Protein content of adult mouse cortex homogenate (1 to 252 of 2528)

Whole cortex from adult mice was homogenised and digested for label-free mass spectrometry without any enrichment. It serves as a reference for the overall protein content of the tissue, against which cell-type-specific proximity-labelling captures can be compared.

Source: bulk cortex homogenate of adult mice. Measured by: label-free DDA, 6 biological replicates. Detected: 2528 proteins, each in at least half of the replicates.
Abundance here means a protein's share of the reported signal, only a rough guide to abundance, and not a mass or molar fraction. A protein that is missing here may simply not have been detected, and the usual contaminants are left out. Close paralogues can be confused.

Gene	Protein	Abundance (ppm)	Seen in
Actb	Actin, cytoplasmic 1	30000	6/6
Tuba1a/Tuba3a	Tubulin alpha-1A chain	26000	6/6
Tubb4b	Tubulin beta-4B chain	24000	6/6
Gapdh	Glyceraldehyde-3-phosphate dehydrogenase	20000	6/6
Ckb	Creatine kinase B-type	15000	6/6
Calm3/Calml3	Calmodulin-3	13000	6/6
Rps27a/Ubc	Ubiquitin-ribosomal protein eS31 fusion protein	13000	6/6
Tubb2b	Tubulin beta-2B chain	11000	6/6
Ywhae	14-3-3 protein epsilon	11000	6/6
Pkm	Pyruvate kinase PKM	9400	6/6
Mbp	Myelin basic protein	9300	6/6
Tmsb4x	Thymosin beta-4	9000	6/6
Dpysl2	Dihydropyrimidinase-related protein 2	8500	6/6
Ywhaz	14-3-3 protein zeta/delta	8300	6/6
Tubb2a	Tubulin beta-2A chain	8200	6/6
Mdh2	Malate dehydrogenase, mitochondrial	8000	6/6
Aldoa	Fructose-bisphosphate aldolase A	7900	6/6
Mdh1	Malate dehydrogenase, cytoplasmic	7800	6/6
Eno1	Alpha-enolase	7800	6/6
Ppia	Peptidyl-prolyl cis-trans isomerase A	7800	6/6
Actg1	Gamma actin-like protein	6400	6/6
Tpi1	Triosephosphate isomerase	6100	6/6
Tuba1b	Tubulin alpha-1B chain	5900	6/6
Atp5f1b	ATP synthase F(1) complex catalytic subunit beta, mitochondrial	5500	6/6
Pgam1	Phosphoglycerate mutase 1	5200	6/6
Atp1a2	Sodium/potassium-transporting ATPase subunit alpha-2	5000	6/6
Atp1a1	Sodium/potassium-transporting ATPase subunit alpha-1	4900	6/6
Ldhb	L-lactate dehydrogenase B chain	4800	6/6
Glul	Glutamine synthetase	4800	6/6
Tuba4a	Tubulin alpha-4A chain	4800	6/6
Atp5f1a	ATP synthase F(1) complex subunit alpha, mitochondrial	4800	6/6
Pebp1	Phosphatidylethanolamine-binding protein 1	4700	6/6
Cfl1	Cofilin-1	4600	6/6
Hspa8	Heat shock cognate 71 kDa protein	4500	6/6
Atp1b1	Sodium/potassium-transporting ATPase subunit beta-1	4400	6/6
Pgk1	Phosphoglycerate kinase 1	4400	6/6
Basp1	Brain acid soluble protein 1	4300	6/6
Tubb5	Tubulin beta-5 chain	4300	6/6
Uchl1	Ubiquitin carboxyl-terminal hydrolase isozyme L1	4300	6/6
Tubb4a	Tubulin beta-4A chain	4200	6/6
Plp1	Myelin proteolipid protein	4100	6/6
Aco2	Aconitate hydratase, mitochondrial	3900	6/6
Syn1	Synapsin-1	3900	6/6
Pcp4	Calmodulin regulator protein PCP4	3800	6/6
Sod1	Superoxide dismutase [Cu-Zn]	3700	6/6
Cycs	Cytochrome c, somatic	3700	6/6
Eef1a2	Elongation factor 1-alpha 2	3600	6/6
Rab6b	Ras-related protein Rab-6B	3500	6/6
Sncb	Beta-synuclein	3500	6/6
Ywhag	14-3-3 protein gamma	3500	6/6
Slc25a5	ADP/ATP translocase 2	3300	6/6
Tubb3	Tubulin beta-3 chain	3200	6/6
Snca	Alpha-synuclein	3200	6/6
Sfn	14-3-3 protein sigma	3100	6/6
Gnao1	Guanine nucleotide-binding protein G(o) subunit alpha	3100	6/6
Camk2b	Calcium/calmodulin-dependent protein kinase type II subunit beta	3100	6/6
Fkbp1a	Peptidyl-prolyl cis-trans isomerase FKBP1A	3000	6/6
Camk2a	Calcium/calmodulin-dependent protein kinase type II subunit alpha	3000	6/6
Mif	Macrophage migration inhibitory factor	2900	6/6
Got1	Aspartate aminotransferase, cytoplasmic	2800	6/6
Dbi	Acyl-CoA-binding protein	2800	6/6
Eno2	Gamma-enolase	2800	6/6
Gnb2	Guanine nucleotide-binding protein G(I)/G(S)/G(T) subunit beta-2	2800	6/6
Hsp90ab1	Heat shock protein HSP 90-beta	2800	6/6
Ca2	Carbonic anhydrase 2	2700	6/6
Ldha	L-lactate dehydrogenase A chain	2700	6/6
Gdi1	Rab GDP dissociation inhibitor alpha	2700	6/6
Stxbp1	Syntaxin-binding protein 1	2700	6/6
Atp1a3	Sodium/potassium-transporting ATPase subunit alpha-3	2600	6/6
Vdac1	Non-selective voltage-gated ion channel VDAC1	2600	6/6
Gstp1/Gstp2	Glutathione S-transferase P 1	2500	6/6
Tppp	Tubulin polymerization-promoting protein	2500	6/6
Ckmt1	Creatine kinase U-type, mitochondrial	2500	6/6
Slc25a4	ADP/ATP translocase 1	2500	6/6
Cnp	2',3'-cyclic-nucleotide 3'-phosphodiesterase	2400	6/6
Cs	Citrate synthase, mitochondrial	2400	6/6
Thy1	Thy-1 membrane glycoprotein	2400	6/6
Idh3a	Isocitrate dehydrogenase [NAD] subunit alpha, mitochondrial	2400	6/6
Prdx5	Peroxiredoxin-5, mitochondrial	2400	6/6
Gpi	Glucose-6-phosphate isomerase	2300	6/6
Gstm1	Glutathione S-transferase Mu 1	2300	6/6
Gpm6a	Neuronal membrane glycoprotein M6-a	2300	6/6
Gnb1	Guanine nucleotide-binding protein G(I)/G(S)/G(T) subunit beta-1	2200	6/6
Slc1a2	Excitatory amino acid transporter 2	2200	6/6
Atp6v1a	V-type proton ATPase catalytic subunit A	2100	6/6
Hnrnpa2b1	Heterogeneous nuclear ribonucleoproteins A2/B1	2100	6/6
Got2	Aspartate aminotransferase, mitochondrial	2100	6/6
Prdx6	Peroxiredoxin-6	2100	6/6
Cltc	Clathrin heavy chain 1	2000	6/6
Usp14	Ubiquitin carboxyl-terminal hydrolase 14	2000	6/6
Syn2	Synapsin-2	2000	6/6
Nme2	Nucleoside diphosphate kinase B	1900	6/6
Pfn2	Profilin-2	1900	6/6
Arhgdia	Rho GDP-dissociation inhibitor 1	1900	6/6
Mtco2	Cytochrome c oxidase subunit 2	1900	6/6
Prdx2	Peroxiredoxin-2	1800	6/6
Atp6v1b2	V-type proton ATPase subunit B, brain isoform	1800	6/6
Nefm	Neurofilament medium polypeptide	1800	6/6
Ywhaq	14-3-3 protein theta	1800	6/6
Slc25a3	Solute carrier family 25 member 3	1700	6/6
Arf5	ADP-ribosylation factor 5	1700	6/6
Nrgn	Neurogranin	1700	6/6
Ywhab	14-3-3 protein beta/alpha	1700	6/6
Me2	NAD-dependent malic enzyme, mitochondrial	1700	6/6
Aldoc	Fructose-bisphosphate aldolase C	1700	6/6
Cox6b1	Cytochrome c oxidase subunit 6B1	1700	6/6
Ywhah	14-3-3 protein eta	1700	6/6
Cox4i1	Cytochrome c oxidase subunit 4 isoform 1, mitochondrial	1600	6/6
Rab3a	Ras-related protein Rab-3A	1600	6/6
Glud1	Glutamate dehydrogenase 1, mitochondrial	1600	6/6
Sod2	Superoxide dismutase [Mn], mitochondrial	1600	6/6
Hspe1	10 kDa heat shock protein, mitochondrial	1600	6/6
Uqcrh	Cytochrome b-c1 complex subunit 6, mitochondrial	1600	6/6
Ppp3ca	Protein phosphatase 3 catalytic subunit alpha	1600	6/6
Ndufa4	Cytochrome c oxidase subunit NDUFA4	1600	6/6
Syt1	Synaptotagmin-1	1500	6/6
Syp	Synaptophysin	1500	6/6
Dnm1	Dynamin-1	1500	6/6
Atcay	Caytaxin	1400	6/6
Prdx1	Peroxiredoxin-1	1400	6/6
Vamp2	Vesicle-associated membrane protein 2	1400	6/6
Arf1/Arf3	ADP-ribosylation factor 1	1400	6/6
Crmp1	Dihydropyrimidinase-related protein 1	1400	6/6
Ipo5	Importin-5	1400	6/6
Sptan1	Spectrin alpha chain, non-erythrocytic 1	1300	6/6
Mapt	Microtubule-associated protein tau	1300	6/6
Stmn1	Stathmin	1300	6/6
Pfn1	Profilin-1	1300	6/6
Atp5po	ATP synthase peripheral stalk subunit OSCP, mitochondrial	1300	6/6
Eef1a1	Elongation factor 1-alpha 1	1300	6/6
Hsp90aa1	Heat shock protein HSP 90-alpha	1300	6/6
Ccdc150	Coiled-coil domain-containing protein 150	1300	6/6
Ppp3r1	Calcineurin subunit B type 1	1300	6/6
Slc1a3	Excitatory amino acid transporter 1	1300	6/6
Pdha1	Pyruvate dehydrogenase E1 component subunit alpha, somatic form, mitochondrial	1300	6/6
Atp5pb	ATP synthase peripheral stalk subunit b, mitochondrial	1300	6/6
Cox5a	Cytochrome c oxidase subunit 5A, mitochondrial	1300	6/6
Calr	Calreticulin	1300	6/6
Uqcrc2	Cytochrome b-c1 complex subunit 2, mitochondrial	1300	6/6
Pals2	Protein PALS2	1200	6/6
Atp5f1d	ATP synthase F(1) complex subunit delta, mitochondrial	1200	6/6
Nsf	Vesicle-fusing ATPase	1200	6/6
Prdx4	Peroxiredoxin-4	1200	6/6
Hist1h2bp/H2bc18/H2bc4/…	Histone H2B type 1-P	1200	6/6
Cox5b	Cytochrome c oxidase subunit 5B, mitochondrial	1200	6/6
Acot7	Cytosolic acyl coenzyme A thioester hydrolase	1200	6/6
Hk1	Hexokinase-1	1200	6/6
Cox6c	Cytochrome c oxidase subunit 6C	1200	6/6
Dst	Dystonin	1200	6/6
Fscn1	Fascin	1200	6/6
Atp6v1e1	V-type proton ATPase subunit E 1	1200	6/6
Txn	Thioredoxin	1200	6/6
Dld	Dihydrolipoyl dehydrogenase, mitochondrial	1100	6/6
Septin7	Septin-7	1100	6/6
Dstn	Destrin	1100	6/6
Tkt	Transketolase	1100	6/6
Nefl	Neurofilament light polypeptide	1100	6/6
Pacsin1	Protein kinase C and casein kinase substrate in neurons protein 1	1100	6/6
Sh3gl2	Endophilin-A1	1100	6/6
Crym	Ketimine reductase mu-crystallin	1100	6/6
Pea15	Astrocytic phosphoprotein PEA-15	1100	6/6
Septin5	Septin-5	1100	6/6
Atp5pd	ATP synthase peripheral stalk subunit d, mitochondrial	1100	6/6
Dynll2	Dynein light chain 2, cytoplasmic	1100	6/6
Atp6v1g2	V-type proton ATPase subunit G 2	1100	6/6
Stx1a	Syntaxin-1A	1100	6/6
Abat	4-aminobutyrate aminotransferase, mitochondrial	1100	6/6
Psap	Prosaposin	1100	6/6
Atp5me	ATP synthase F(0) complex subunit e, mitochondrial	1100	6/6
Map2	Microtubule-associated protein 2	1100	6/6
Pdhb	Pyruvate dehydrogenase E1 component subunit beta, mitochondrial	1100	6/6
Rab10	Ras-related protein Rab-10	1100	6/6
Dlat	Dihydrolipoyllysine-residue acetyltransferase component of pyruvate dehydrogenase complex, mitochondrial	1100	6/6
Ptms	Ptms protein	1000	6/6
Atp5mf	ATP synthase F(0) complex subunit f, mitochondrial	1000	6/6
Stx1b	Syntaxin-1B	1000	6/6
Hspd1	60 kDa heat shock protein, mitochondrial	1000	6/6
Atp5f1c	ATP synthase F(1) complex subunit gamma, mitochondrial	1000	6/6
Uqcrfs1	Cytochrome b-c1 complex subunit Rieske, mitochondrial	1000	6/6
Arpc1a	Actin-related protein 2/3 complex subunit 1A	1000	6/6
Dnm2	Dynamin-2	1000	6/6
H2az1/H2az2/H2ax/…	Histone H2A.Z	1000	6/6
Ran/Rasl2-9	GTP-binding nuclear protein Ran	1000	6/6
Hnrnpa3	Heterogeneous nuclear ribonucleoprotein A3	990	6/6
Vdac2	Non-selective voltage-gated ion channel VDAC2	990	6/6
Cplx2	Complexin-2	990	6/6
Atp1b2	Sodium/potassium-transporting ATPase subunit beta-2	970	6/6
Tpm3	Tropomyosin 3, gamma	970	6/6
Pfkm	ATP-dependent 6-phosphofructokinase, muscle type	970	6/6
Mtatp8	ATP synthase F(0) complex subunit 8	960	6/6
Tnr	Tenascin-R	950	6/6
Pafah1b2	Platelet-activating factor acetylhydrolase IB subunit alpha2	930	6/6
Qars1	Glutamine--tRNA ligase	930	5/6
Mtpn	Myotrophin	930	6/6
S100b	Protein S100-B	930	6/6
Atp5pf	ATP synthase peripheral stalk subunit F6, mitochondrial	920	6/6
Vdac3	Non-selective voltage-gated ion channel VDAC3	910	6/6
Calb2	Calretinin	910	6/6
Gda	Guanine deaminase	900	6/6
Gatd3	Glutamine amidotransferase-like class 1 domain-containing protein 3, mitochondrial	890	6/6
Acat1	Acetyl-CoA acetyltransferase, mitochondrial	890	6/6
Vcp	Transitional endoplasmic reticulum ATPase	890	6/6
Tagln3	Transgelin-3	890	6/6
Gpm6b	Neuronal membrane glycoprotein M6-b	870	6/6
Ak1	Adenylate kinase isoenzyme 1	870	6/6
Cbr1	Carbonyl reductase [NADPH] 1	870	6/6
Snap25	Synaptosomal-associated protein 25	870	6/6
Map6	Microtubule-associated protein 6	860	6/6
Ddah1	N(G),N(G)-dimethylarginine dimethylaminohydrolase 1	850	6/6
Aars1	Alanine--tRNA ligase, cytoplasmic	850	6/6
Uba1	Ubiquitin-like modifier-activating enzyme 1	850	6/6
Gdi2	Rab GDP dissociation inhibitor beta	840	6/6
Park7	Parkinson disease protein 7 homolog	840	6/6
Wdr1	WD repeat-containing protein 1	840	6/6
Cntn1	Contactin-1	830	6/6
Mapk1	Mitogen-activated protein kinase 1	830	6/6
Synj1	Synaptojanin-1	830	6/6
Idh3g	Isocitrate dehydrogenase [NAD] subunit gamma 1, mitochondrial	820	6/6
Ina	Alpha-internexin	820	6/6
Oxct1	Succinyl-CoA:3-ketoacid coenzyme A transferase 1, mitochondrial	820	6/6
Atp5f1e	ATP synthase F(1) complex subunit epsilon, mitochondrial	810	6/6
Vsnl1	Visinin-like protein 1	810	6/6
Marcks	Myristoylated alanine-rich C-kinase substrate	800	6/6
Ppp1r1b	Protein phosphatase 1 regulatory subunit 1B	800	6/6
Map1a	Microtubule-associated protein 1A	790	6/6
Arpc4	Actin-related protein 2/3 complex subunit 4	790	6/6
Ppp2ca	Serine/threonine-protein phosphatase 2A catalytic subunit alpha isoform	780	6/6
Uqcrc1	Cytochrome b-c1 complex subunit 1, mitochondrial	780	6/6
Ppp2r1a	Serine/threonine-protein phosphatase 2A 65 kDa regulatory subunit A alpha isoform	770	6/6
Fabp5	Fatty acid-binding protein 5	770	6/6
Gng2	Guanine nucleotide-binding protein G(I)/G(S)/G(O) subunit gamma-2	770	6/6
Map1lc3b	Microtubule-associated protein 1 light chain 3 beta	760	6/6
Atp6v0d1	V-type proton ATPase subunit d 1	760	6/6
Hpca	Neuron-specific calcium-binding protein hippocalcin	760	6/6
Atp2b2	Plasma membrane calcium-transporting ATPase 2	750	6/6
C1qbp	Complement component 1 Q subcomponent-binding protein, mitochondrial	750	6/6
Septin11	Septin-11	740	6/6
Ap2b1	AP-2 complex subunit beta	740	6/6
Sucla2	Succinate--CoA ligase [ADP-forming] subunit beta, mitochondrial	740	6/6
Idh3b	Isocitrate dehydrogenase	740	6/6
Rac1/Rac3	Ras-related C3 botulinum toxin substrate 1	740	6/6
Septin6	Septin-6	730	6/6
Ncam2	Neural cell adhesion molecule 2	730	6/6
Tpt1	Translationally-controlled tumor protein	730	6/6
H3-3a/H3c2/H3c1/…	Histone H3.3	720	6/6
Prkaca	cAMP-dependent protein kinase catalytic subunit alpha	720	6/6
Pygb	Glycogen phosphorylase, brain form	720	6/6
Ndrg2	Protein NDRG2	720	6/6
Cox7a2	Cytochrome c oxidase subunit 7A2, mitochondrial	720	6/6
Clta	Clathrin light chain A	720	6/6
Pura	Transcriptional activator protein Pur-alpha	720	6/6
Hint1	Adenosine 5'-monophosphoramidase HINT1	710	6/6

Cytoskeletal proteins (actin, tubulins), glycolytic enzymes and creatine kinase B lead the list, as expected for brain. Myelin basic protein and Plp1 rank high because myelin is abundant in the cortex. Astrocytic (glutamine synthetase, Atp1a2) and neuronal (synapsin-1, Uchl1, beta-synuclein) proteins appear side by side.